# PE 20:1_22:5

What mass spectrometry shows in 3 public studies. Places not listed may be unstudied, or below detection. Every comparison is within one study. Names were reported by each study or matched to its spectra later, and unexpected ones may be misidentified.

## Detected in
  MIA PaCa-2 cells (Homo sapiens) | 1 study
  adrenal gland (Mus musculus) | 1 study
  testis (Mus musculus) | 1 study
  liver (Mus musculus) | 1 study

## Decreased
  Fads2 knockout vs wild type [testis of 8-10 week old male C57BL/6J mice]: 4.1× (n=3)